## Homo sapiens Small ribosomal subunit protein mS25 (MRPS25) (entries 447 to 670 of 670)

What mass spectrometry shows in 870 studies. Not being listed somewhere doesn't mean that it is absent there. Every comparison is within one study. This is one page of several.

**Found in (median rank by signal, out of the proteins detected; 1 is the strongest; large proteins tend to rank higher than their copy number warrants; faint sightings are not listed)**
* cervical squamous cell carcinoma cells; #3500 of 6300 (1 study)
* fibroblasts; #3400 of 5700 (4 studies, 2500 to 4100)
* H441 cells; #3900 of 7700 (2 studies)
* pelvis bone marrow; #3300 of 5500 (1 study)
* memory T cells; #3300 of 5500 (1 study)
* HBEC3-KT cells; #3000 of 4600 (1 study)
* THP-1 macrophages; #3300 of 5600 (4 studies, 2000 to 3700)
* A375R cells; #3400 of 5600 (1 study)
* CD4+ CAR-T cells; #3200 of 5100 (1 study)
* CaOV3 cells; #3200 of 5000 (1 study)
* bone marrow mesenchymal stem cells; #3800 of 7100 (1 study)
* NCI-H2030 cells; #3400 of 5600 (2 studies)
* NCI-H292 cells; #3500 of 6000 (1 study)
* MDA-MB-231-LM2 cells; #3400 of 5600 (1 study)
* LM2 cells; #3900 of 7400 (1 study)
* A-498 cells; #4000 of 7400 (1 study)
* EGI-1 cells; #3500 of 5800 (1 study)
* vertebra; #3500 of 5700 (1 study)
* synovial fibroblasts; #3600 of 6000 (1 study)
* HUVEC-CS cells; #3600 of 5900 (1 study)
* giant cell tumor of bone cells; #3900 of 7000 (1 study)
* H4 cells; #3400 of 5100 (1 study)
* osteosarcoma cells; #4000 of 7100 (1 study)
* cerebral cortex; #3600 of 5600 (3 studies, 3200 to 4300)
* RPE1 cells; #3400 of 5100 (2 studies, 3100 to 3600)
* adrenal gland; #4000 of 6900 (2 studies, 2800 to 5100)
* mesenchymal stem cells; #3800 of 6300 (3 studies, 1800 to 3900)
* naive T cells; #3500 of 5400 (1 study)
* craniopharyngioma; #3500 of 5300 (1 study)
* D283 Med cells; #4700 of 9600 (1 study)
* MRC-5 cells (Homo sapiens with Simian adenovirus Y25 with Severe acute respiratory syndrome coronavirus 2); #3700 of 5900 (1 study)
* UT-7 cells; #3700 of 5900 (1 study)
* LM3 cells; #3500 of 5300 (1 study)
* MRC-5 cells; #3800 of 5900 (1 study)
* peripheral blood leukemia cells; #3700 of 5800 (1 study)
* skull; #3500 of 5100 (1 study)
* gingival fibroblasts (Homo sapiens with Human alphaherpesvirus 1); #3500 of 5200 (1 study)
* thoracic aorta; #4100 of 6800 (1 study)
* pancreatic neuroendocrine neoplasm; #4100 of 7000 (1 study)
* urothelial cells (Homo sapiens with BK polyomavirus); #4300 of 7500 (1 study)
* CD8+ CAR-T cells; #4000 of 6400 (1 study)
* urothelial cells; #4300 of 7500 (1 study)
* midbrain organoids; #3900 of 6300 (1 study)
* cultured adipocytes; #3900 of 6000 (1 study)
* aortic smooth muscle cells; #3600 of 5300 (1 study)
* ARPE-19 cells; #4100 of 6600 (2 studies, 3100 to 5100)
* testis; #3800 of 5700 (1 study)
* liver metastasis; #4300 of 7000 (1 study)
* pancreatic islets; #4200 of 6900 (1 study)
* embryoid bodies; #4400 of 7200 (1 study)
* lentoid bodies; #4800 of 8700 (1 study)
* KM12SM cells; #4200 of 6700 (1 study)
* exocrine pancreas; #4300 of 6700 (1 study)
* white matter; #4300 of 6900 (1 study)
* iPSC-derived midbrain progenitor cells; #4300 of 6700 (1 study)
* luminal progenitor cells; #4000 of 5800 (1 study)
* osteoblasts; #4500 of 7100 (1 study)
* lung adenocarcinoma cells; #4500 of 7100 (2 studies, 3700 to 5400)
* Ewing sarcoma cells; #4600 of 7300 (1 study)
* iPSC-derived astrocytes (Homo sapiens with JC polyomavirus); #4800 of 7600 (1 study)
* mesangial cells; #4600 of 6800 (1 study)
* renal proximal tubular epithelial cells (Homo sapiens with BK polyomavirus); #4900 of 7500 (1 study)
* renal proximal tubular epithelial cells; #4900 of 7500 (1 study)
* articular chondrocytes; #4900 of 7200 (1 study)
* NCI-H929 cells; #5300 of 8500 (1 study)
* COR-L24 cells; #5300 of 8500 (1 study)
* hippocampal graft (Homo sapiens with Mus musculus); #5100 of 7600 (1 study)
* placenta barrier model; #5000 of 7200 (1 study)

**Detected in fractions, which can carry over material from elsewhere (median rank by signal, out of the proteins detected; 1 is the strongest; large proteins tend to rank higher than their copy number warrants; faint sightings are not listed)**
* HEK293T cells, mitoribosomes; #41 of 580 (1 study)
* HEK293T cells, mitochondria; #190 of 2800 (3 studies, 140 to 330)
* K562 cells, mitochondria soluble fraction; #190 of 2200 (1 study)
* U2OS cells, mitochondria-enriched membranes; #400 of 3900 (1 study)
* mammary epithelial cells, ribosomes; #200 of 880 (1 study)
* HAP1 cells, mitochondria; #420 of 2700 (1 study)
* HEK293 cells, polysome fractions 9-10; #440 of 2900 (1 study)
* U2OS cells, mitochondrial membranes; #510 of 3600 (1 study)
* HEK293 cells, mitochondria; #460 of 2900 (7 studies, 190 to 1900)
* HEK293F cells, microsomes; #520 of 3500 (1 study)
* MDA-MB-231 cells, mitochondria; #400 of 2100 (1 study)
* umbilical vein endothelial cells, mitochondria; #500 of 2900 (1 study)
* SH-SY5Y cells, mitochondria; #510 of 3000 (1 study)
* K562 cells, mitochondria; #540 of 3100 (1 study)
* HEK293 cells, polysome fractions 11-20; #580 of 2300 (1 study)
* T47D cells, mitochondria; #590 of 2100 (1 study)
* K562 cells, mitochondria insoluble fraction; #670 of 2700 (1 study)
* IMR-90 cells, insoluble fraction; #1800 of 7300 (1 study)

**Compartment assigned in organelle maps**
* mitochondrion; U2OS cells, Flp-In 293 cells, MRC-5 cells, fibroblasts, liver, HEK293 cells, SGBS adipocytes, THP-1 cells, iNeurons, iPSC-CMs, CFBE41o- cells, A549 cells

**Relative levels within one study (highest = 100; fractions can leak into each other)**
* SK-BR-3 cells 100, MCF7 cells 62, LCC2 cells 61, HCC1937 cells 58, down to HCC70 cells 50
* HT-29 cells 100, induced pluripotent stem cells 68, RKO cells 54
* ME-1 cells 100, HL-60 cells 95, SET-2 cells 63, PLB-985 cells 63, down to UT-7 cells 20
* KYSE-270 cells 100, SU.86.86 cells 83, TT cells 55, COR-L24 cells 24
* HepG2 cells 100, HuH-1 cells 90, PH5CH hepatocytes 81, HuH-6 cells 76, down to SNU-387 cells 39
* PANC-1 cells 100, HPAC cells 52, AsPC-1 cells 48, MIA PaCa-2 cells 41, down to Panc 10.05 cells 30
* HepG2 cells 100, PH5CM-LTb1 cells 91, HuH-1 cells 90, PH5CH-LTm cells 82, down to SNU-387 cells 39
* MDA-MB-231 cells mitochondria 100, T47D cells mitochondria 48, MCF-12F cells mitochondria 21
* fractions of HEK293T cells: whole 100, SEC61b-positive ER membrane vesicles 75, microsomes 51
* fractions of MDA-MB-231 cells: motile vesicles 100, blebbisomes 55, large extracellular vesicles 31, small extracellular vesicles 3

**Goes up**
* HIV-1 and SARS-CoV-2 co-infection vs mock, in primary human brain astrocytes cultured from healthy cortical tissue: 1.3× (n=3)
* EBV infection (4 days) vs uninfected, in primary B cells isolated from human peripheral blood and cultured: 1.6× (n=3)
* EBV infection (7 days) vs uninfected, in primary B cells isolated from human peripheral blood and cultured: 1.6× (n=3)
* EBV infection (14 days) vs uninfected, in primary B cells isolated from human peripheral blood and cultured: 1.5× (n=3)
* triple-negative breast tumor vs matched adjacent non-tumor tissue, in surgically resected breast tissue from patients with triple-negative breast cancer: 2× (n=9)
* rosiglitazone vs solvent control, in adipocytes differentiated in culture from stromal vascular fraction cells of human subcutaneous adipose tissue: 3.2× (n=7)
* orthochromatic stage vs polychromatophilic stage, in FACS-sorted erythroid cells from in vitro differentiation of human CD34+ hematopoietic stem and progenitor cells: 1.7× (n=4)
* IFNα2a vs untreated, in USP18 knockout, in human HAP1 cells: 1.6× (n=3)
* HCMV infection (72 h) vs mock, in wild-type cells, in human HFF-1 foreskin fibroblasts: 1.5× (n=4)
* HCMV infection (72 h) vs mock, in ZAP knockout cells, in human HFF-1 foreskin fibroblasts: 1.8× (n=4)
* venetoclax-azacitidine resistant subline vs parental, in human HL-60 acute myeloid leukemia cells: 1.7× (n=4)
* narciclasine (24 h) vs DMSO, in human HMC3 microglial cells: 1.7× (n=3)
* Torin2 (24 h) vs DMSO, in human HMC3 microglial cells: 1.7× (n=3)
* ATG12 knockout vs wild type, in day-12 induced neurons derived from human H9 embryonic stem cells: 1.9× (n=3)
* day 60 vs day 5 of maturation, wild type, in human iPSC-derived cardiomyocytes: 2.7× (n=3)
* day 7 of differentiation vs day 0 iPSCs, in human Ff-I01 iPSCs differentiated into hepatocyte-like cells in 2D culture: 1.4× (n=3)
* day 11 of differentiation vs day 0 iPSCs, in human Ff-I01 iPSCs differentiated into hepatocyte-like cells in 2D culture: 1.4× (n=3)
* day 13 of differentiation vs day 0 iPSCs, in human Ff-I01 iPSCs differentiated into hepatocyte-like cells in 2D culture: 1.7× (n=3)
* day 17 of differentiation vs day 0 iPSCs, in human Ff-I01 iPSCs differentiated into hepatocyte-like cells in 2D culture: 3× (n=2)
* day 21 of differentiation vs day 0 iPSCs, in human Ff-I01 iPSCs differentiated into hepatocyte-like cells in 2D culture: 1.9× (n=3)
* chronic BRAF-inhibitor resistant vs parental, both DMSO-treated, in human K029A melanoma cells: 1.3× (n=3)
* hepatocellular carcinoma tumor vs adjacent non-tumor tissue, in liver tissue from patients with hepatocellular carcinoma: 2.6× (n=124)
* lymphocyte-rich hepatocellular carcinoma vs adjacent normal tissue, in formalin-fixed paraffin-embedded liver tissue from patients with hepatocellular carcinoma: 1.9× (n=13)
* hepatocellular carcinoma tumor vs adjacent non-tumorous liver, in immune cell-depleted cell pellets (tumor, hepatocyte and stromal cells) from liver tissue of patients with hepatocellular carcinoma: 2.6× (n=29)
* MALAT1 knockdown vs negative control, in human LM3 hepatocellular carcinoma cells: 1.6× (n=3)
* E14 (1 µM, 18 h) vs DMSO, in human MM.1S multiple myeloma cells: 1.8× (n=4)
* IGF1 supplementation vs none, day 10 of differentiation, in primary human myotubes differentiated in culture from skeletal muscle myoblasts in serum-free medium: 2.2× (n=4)
* day 10 vs day 1 of differentiation, with IGF1, in primary human myotubes differentiated in culture from skeletal muscle myoblasts in serum-free medium: 2.7× (n=4)
* day 59 duct-like organoids vs day 13 pancreatic progenitors, in pancreatic cells differentiated in vitro from human embryonic stem cell line HUES8: 1.5× (n=3)
* 5 uM brequinar (24 h) vs DMSO, in human PaTu-8988T pancreatic cancer cells: 1.4× (n=3)
* retinoic acid in 10% FBS for 6 days vs undifferentiated, in human SH-SY5Y neuroblastoma cells: 1.9× (n=3)
* long-term endurance training vs untrained, in men, in vastus lateralis skeletal muscle of adult men: 1.5× (n=9)
* TA shRNA knockdown vs no knockdown, both with doxycycline for 9 days, in human WaGa Merkel cell carcinoma cells: 2.4× (n=3)
* etoposide-resistant WERI-ETOR vs parental WERI-RB1, in human WERI-RB1 retinoblastoma cells: 1.5× (n=5)

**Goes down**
* osteogenic induction for 14 days vs growth medium (day 0), mock control cells, in human ASC/TERT1 adipose-derived mesenchymal stem cells carrying an empty vector: 2× (n=3)
* BT-549 triple-negative breast cancer cells vs non-tumorigenic MCF-10A cells, in human BT-549 breast cancer cells vs human MCF-10A breast epithelial cells: 6.5× (n=9)
* RS-35d (20 µM, 24 h) vs DMSO vehicle, in human BxPC-3 pancreatic ductal adenocarcinoma cells: 3.9× (n=3)
* IMT1 (96 h) vs untreated, in cultured human cancer cells: 1.8× (n=5)
* day 43 vs day 0 of differentiation, in human cerebral organoids derived from stem cells: 1.4× (n=4)
* day 70 vs day 0 of differentiation, in human cerebral organoids derived from stem cells: 1.5× (n=4)
* day 120 vs day 0 of differentiation, in human cerebral organoids derived from stem cells: 1.8× (n=4)
* GC7 vs untreated, in human DU145 prostate cancer cells: 2.5× (n=3)
* embryoid body differentiation vs undifferentiated stem cells, in embryoid bodies differentiated from human HS980 embryonic stem cells vs human HS980 embryonic stem cells: 1.3× (n=3)
* cerebral amyloid angiopathy vs non-demented controls (Braak 0-3), in frontal cortex tissue homogenates from human donors: 1.7× (n=5)
* MRPS27 knockout vs wild type, in human HEK293 cells: 2.3× (n=4)
* GTPBP8 knockout vs wild type, in mitochondria isolated from human HEK293 cells: 1.7× (n=3)
* MFN2 knockout vs wild type, in human HEK293 cells: 1.5× (n=5)
* COX6B1 knockout vs wild type, in human HEK293 cells: 2.5× (n=3)
* ATP5F1B knockout vs wild type, in human HEK293 cells: 2× (n=3)
* chronic heat stress 39 °C for 4 days vs 37 °C, Hsp90α knockout, in human HEK293T cells: 1.9× (n=3)
* chronic heat stress 39 °C for 4 days vs 37 °C, Hsp90β knockout, in human HEK293T cells: 1.8× (n=3)
* HNF4A DNA-binding domain deletion vs wild type, at day 16, in immature hepatocytes (day 16 of differentiation) derived from human embryonic stem cells: 1.6× (n=4)
* elesclomol with CuCl2 vs vehicle (DMSO), in human HT-1080 fibrosarcoma cells: 1.3× (n=3)
* PSTK knockout vs wild type, both treated with BSO, in human HT-1080 cells: 1.6× (n=5)
* 25 µM mitragynine (24 h) vs DMSO vehicle, in human HT-29 colorectal adenocarcinoma cells: 1.7× (n=5)
* hydrogen peroxide (2 h, lysed 24 h later) vs untreated, in proliferative early-passage human IMR90 lung fibroblasts: 1.7× (n=3)
* day 12 vs day 0 of neuronal differentiation, in H9 human embryonic stem cells differentiating into induced neurons by NGN2 induction: 1.4× (n=2)
* MYLIP knockdown vs non-targeting control, in lysosomes isolated by Lyso-IP from human K562 CRISPRi cells (total lysosomal extract): 1.7× (n=3)
* ATP6V1E1 knockdown vs non-targeting control, in lysosomes isolated by Lyso-IP from human K562 CRISPRi cells (total lysosomal extract): 1.6× (n=3)
* day 34 vs day 22 of differentiation, in kidney organoids differentiated from human induced pluripotent stem cells: 1.9× (n=3)
* TGF-β1 (10 days) vs untreated, in human MCF10A cells: 1.4× (n=2)
* MDA-MB-231 triple-negative breast cancer cells vs non-tumorigenic MCF-10A cells, in human MDA-MB-231 breast cancer cells vs human MCF-10A breast epithelial cells: 6.4× (n=9)
* day 3 vs day 0 of neuronal induction, 2D culture, in human ReNcell neural stem cells differentiated into neurons: 1.4× (n=2)
* day 8 vs day 0 of neuronal induction, 2D culture, in human ReNcell neural stem cells differentiated into neurons: 1.8× (n=2)
* day 8 vs day 0 of neuronal induction, 3D culture, in human ReNcell neural stem cells differentiated into neurons: 1.4× (n=2)
* day 18 vs day 0 of neuronal induction, 3D culture, in human ReNcell neural stem cells differentiated into neurons: 1.4× (n=2)
* 10 µM TBBPA vs DMSO (8 days), in in vitro differentiated human SGBS adipocytes: 1.7× (n=4)
* retinoic acid (7 days) vs vehicle, in human SH-SY5Y neuroblastoma cells: quantified only in vehicle 7 d (n=3)

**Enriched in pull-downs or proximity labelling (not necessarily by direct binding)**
* wild-type TRIM25 vs no TRIM25 (knockout), mock-infected, in TRIM25 co-immunoprecipitations from TRIM25-knockout human 293T cells with doxycycline-inducible TRIM25: 8.4× (n=3)
* TRIM25-R54P vs no TRIM25 (knockout), mock-infected, in TRIM25 co-immunoprecipitations from TRIM25-knockout human 293T cells with doxycycline-inducible TRIM25: 5.3× (n=3)
* GFP-ELOF1 pull-down vs GFP alone, untreated, in GFP pull-downs from chromatin-enriched fractions of human cells: 5.1× (n=4)
* GFP-ELOF1 pull-down vs GFP alone, after UV, in GFP pull-downs from chromatin-enriched fractions of human cells: 7.3× (n=4)
* mutant GFP-ELOF1 pull-down vs GFP alone, untreated, in GFP pull-downs from chromatin-enriched fractions of human cells: 7.6× (n=4)
* mutant GFP-ELOF1 pull-down vs GFP alone, after UV, in GFP pull-downs from chromatin-enriched fractions of human cells: 8.9× (n=4)
* RAF1-TurboID vs GFP-TurboID, both in full medium, in streptavidin pull-downs of biotinylated proteins from human cells with doxycycline-inducible TurboID fusions: 2.9× (n=3)
* RAF1-TurboID vs GFP-TurboID, both serum starved for 20 h, in streptavidin pull-downs of biotinylated proteins from human cells with doxycycline-inducible TurboID fusions: 4.6× (n=3)
* RAF1-TurboID vs GFP-TurboID, both amino acid starved for 30 min, in streptavidin pull-downs of biotinylated proteins from human cells with doxycycline-inducible TurboID fusions: 2.9× (n=3)
* RAF1 K375M-TurboID vs GFP-TurboID, both in full medium, in streptavidin pull-downs of biotinylated proteins from human cells with doxycycline-inducible TurboID fusions: 4.9× (n=3); this study has 5 more such comparisons
* biotin labeling vs no biotin, both after bafilomycin A1 pretreatment, in streptavidin pull-downs from human cells expressing miniTurbo-OPTN-GFP: 4.3× (n=4)
* FLAG-DICER pull-down vs empty vector pull-down, both with control siRNA, in anti-FLAG pull-downs from human cultured cells: quantified only in DICER siCTRL (n=3)
* tcDNA phosphorothioate SSO pull-down vs beads alone, in streptavidin bead pull-downs from lysates of differentiated human KM571 muscle cells: quantified only in tcDNA SSO (n=3)
* tcDNA TSB-C1 pull-down vs beads alone, in streptavidin bead pull-downs from lysates of differentiated human KM571 muscle cells: quantified only in tcDNA TSB-C1 (n=3)
* tcDNA TSB-T3 pull-down vs beads alone, in streptavidin bead pull-downs from lysates of differentiated human KM571 muscle cells: quantified only in tcDNA TSB-T3 (n=3)
* RING1B pull-down vs IgG control, cycling cells, in anti-RING1B pull-downs from human fibroblasts vs anti-IgG pull-downs from human fibroblasts: quantified only in Cycling RING1B (n=3)
* RING1B pull-down vs IgG control, quiescent cells, in anti-RING1B pull-downs from human fibroblasts vs anti-IgG pull-downs from human fibroblasts: quantified only in Quiescent RING1B (n=3)
* ADAR1 p110 wild-type bait vs GFP control bait, no interferon, in tagged-bait pull-downs from human Flp-In T-REx 293 cells: quantified only in p110 WT untreated (n=3)
* ADAR1 p110 wild-type bait vs GFP control bait, interferon treated, in tagged-bait pull-downs from human Flp-In T-REx 293 cells: quantified only in p110 WT IFN (n=3)
* ADAR1 p150 wild-type bait vs GFP control bait, interferon treated, in tagged-bait pull-downs from human Flp-In T-REx 293 cells: quantified only in p150 WT IFN (n=3)
* ZC3H4-TurboID pull-down vs wild-type control pull-down, in streptavidin pull-downs from human HCT116 cells: 3.8× (n=5)
* PTBP1 decoy oligonucleotide pull-down vs scrambled oligonucleotide pull-down, in biotinylated RNA oligonucleotide pull-downs from nuclear extract of human HEK293 cells: 3.8× (n=3)
* UV crosslinked vs non-crosslinked, in poly(A) RNA-bound proteins from mitochondria isolated from 4-thiouridine-labelled human HEK293e cells: quantified only in crosslinked (n=3)
* MTS-APEX2 labelling pull-down vs negative control, in streptavidin pull-downs of biotin-labelled proteins from human HEK293 cells expressing mitochondrial matrix-targeted APEX2: quantified only in MTS-APEX2 (n=3)
* AMP-Rlig1 pull-down vs bead control, unstressed cells, in pull-downs with recombinant AMP-Rlig1 from lysates of human HEK293 Rlig1-knockout cells vs pull-downs with beads alone from lysates of human HEK293 Rlig1-knockout cells: 5.8× (n=3)
* AMP-Rlig1 pull-down vs bead control, menadione-treated cells, in pull-downs with recombinant AMP-Rlig1 from lysates of human HEK293 Rlig1-knockout cells vs pull-downs with beads alone from lysates of human HEK293 Rlig1-knockout cells: 3.5× (n=3)
* K57A-Rlig1 pull-down vs bead control, menadione-treated cells, in pull-downs with recombinant K57A-Rlig1 from lysates of human HEK293 Rlig1-knockout cells vs pull-downs with beads alone from lysates of human HEK293 Rlig1-knockout cells: 3.3× (n=3)
* Flag-GNL3 pull-down vs Flag vector control pull-down, in anti-Flag pull-downs from human HEK293 cells stably expressing Flag vector or Flag-GNL3: quantified only in Flag-GNL3 (n=3)
* TurboID-RNF10 (24 h) pull-down vs TurboID-eGFP (6 h induction) pull-down, in streptavidin pull-downs of biotinylated proteins from human HEK293 Flp-In cells expressing TurboID-RNF10 vs streptavidin pull-downs of biotinylated proteins from human HEK293 Flp-In cells expressing TurboID-eGFP: 3.3× (n=3)
* anti-SSBP1 antibody vs control IgG, in antibody-guided proximity-labeling pull-downs from human HEK293T cells: quantified only in SSBP1 antibody (n=3)
* anti-TOMM20 antibody vs control IgG, in antibody-guided proximity-labeling pull-downs from human HEK293T cells: 4.5× (n=3)
* P525L eGFP-FUS co-IP vs FLAG-eGFP control co-IP, in anti-GFP co-IPs from human HEK293T cells expressing eGFP-tagged proteins: quantified only in P525L FUS (n=3)
* H1.2 pull-down vs empty beads, in Strep-Tactin pull-downs from human HEK293T cell lysate: 32× (n=3)
* H1.2 pull-down vs beads only, in Strep-tag pull-downs from human HEK293T cell lysate with recombinant H1.2 bait vs Strep-tag pull-downs from human HEK293T cell lysate with no bait protein: 110× (n=3)
* LCA5 pull-down vs RAF1 control pull-down, in TTC30B knockout cells, in Strep/FLAG-tag pull-downs from human HEK293T cells: 2.2× (n=4)
* LCA5 pull-down vs RAF1 control pull-down, in TTC30A/B double knockout cells, in Strep/FLAG-tag pull-downs from human HEK293T cells: 3.3× (n=4)
* CEP70 CC1-2 fragment pull-down vs RAF1 control pull-down, in anti-FLAG pull-downs from human HEK293T cells transfected with N-terminal Strep-Flag-tagged constructs: quantified only in CEP70 CC1-2 (n=6)
* HA-PRRC2B long pull-down vs HA-mCherry control, in anti-HA pull-downs from human HEK293T cells transiently expressing HA-tagged proteins: 5.1× (n=4)
* Flag-p62 pull-down vs empty vector pull-down, in anti-Flag pull-downs from human HEK293T cells: 5.4× (n=3)
* MCP-BEL1-VP16x2 pull-down vs unfused MCP pull-down, in anti-FLAG pull-downs from human HEK293T cells expressing dCas9 and a CXCR4-targeting gRNA: 4.2× (n=4)
* MCP-VP16x2-BEL1 pull-down vs unfused MCP pull-down, in anti-FLAG pull-downs from human HEK293T cells expressing dCas9 and a CXCR4-targeting gRNA: 3.1× (n=4)
* Flag-YTHDC1 pull-down vs empty vector pull-down, in anti-FLAG pull-downs from human HEK293T cells: 4.1× (n=3)
* His-VHHp62 pull-down vs beads without VHHp62, in anti-His magnetic bead pull-downs from lysates of human Huh7 cells: 7.4× (n=3)
* HA-tagged IGF2BP2 pull-down vs empty-vector control pull-down, mock-infected, in anti-HA pull-downs from human Huh7.5 hepatoma cells: quantified only in IGF2BP2 mock (n=5)
* HA-tagged IGF2BP2 pull-down vs empty-vector control pull-down, Zika virus-infected, in anti-HA pull-downs from human Huh7.5 hepatoma cells: quantified only in IGF2BP2 ZIKV (n=5)
* GFP-PRICKLE1 pull-down vs GFP alone, in anti-GFP pull-downs from human MDA-MB-231 breast cancer cells stably expressing GFP or GFP-PRICKLE1: quantified only in GFP-PRICKLE1 (n=2)
* SRSF7-GFP pull-down vs GFP alone, both with DMSO-free untreated cells, in anti-GFP pull-downs from human MDA-MB-231 cells expressing SRSF7-GFP vs anti-GFP pull-downs from human MDA-MB-231 cells expressing GFP: 4.5× (n=4)
* V5-CT45 pull-down vs V5 alone, in anti-V5 pull-downs from human OVCAR5 ovarian cancer cells: 4.2× (n=3)
* FLAG-MRG15 wild type pull-down vs empty vector, no UV, in anti-FLAG pull-downs from human U2OS cells overexpressing N-terminally FLAG-tagged constructs: 4.8× (n=2)
* Cav-1 pull-down vs IgG isotype control pull-down, in anti-Cav-1 pull-downs from human XG-21 myeloma cells vs anti-IgG isotype control pull-downs from human XG-21 myeloma cells: quantified only in Cav-1 IP (n=5)

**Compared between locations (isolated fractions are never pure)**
* membrane/organelle fraction vs cytosol, resting cells, in Homo sapiens CD4+ T cells: 4.6× higher (n=3)
* foreskin fibroblasts vs H9 embryonic stem cells, in Homo sapiens: 1.3× lower (n=3)
* microsomes vs cell lysate, in human HEK293T cells expressing cleavable epitope-tagged SEC61b: 2× lower (n=3)
* HT-29 cells vs iPSCs, in Homo sapiens: 1.5× higher (n=3)
* MoVes vs small EVs, in extracellular vesicles from human MDA-MB-231 breast cancer cells: 34× higher (n=3)
* nucleus vs whole cell input, in human neural stem cells: 1.6× lower (n=4)
* nucleus vs cytosol, in human neural stem cells: 1.7× lower (n=4)
* hSYN1::dTomato+ neurons vs SOX2::EGFP+ progenitors at day 60, in Homo sapiens: 1.3× higher (n=3)
* hSYN1::dTomato+ neurons vs SOX2::EGFP+ progenitors at day 90, in Homo sapiens: 1.4× higher (n=3)